Gallus gallus EXOSC1 (Exosome component 1)

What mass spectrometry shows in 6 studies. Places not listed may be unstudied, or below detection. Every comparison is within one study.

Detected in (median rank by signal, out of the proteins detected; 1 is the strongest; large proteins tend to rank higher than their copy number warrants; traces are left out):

midbrain  rank 1300 of 5800 (1 study)
bursa of Fabricius (Gallus gallus with Reticuloendotheliosis virus)  rank 2200 of 5600 (1 study)
chondrogenic micromass culture  rank 2500 of 5900 (1 study)
DT40 cells  rank 2100 of 4100 (1 study)
liver  rank 3400 of 5300 (1 study)

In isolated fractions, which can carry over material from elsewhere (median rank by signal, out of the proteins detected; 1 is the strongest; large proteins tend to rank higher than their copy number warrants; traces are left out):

DT40 cells, chromatin  rank 1200 of 5700 (1 study)

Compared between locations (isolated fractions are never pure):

Gallus gallus embryo cells | migrasomes (collagen) vs cell body | 1.8x higher (n=3)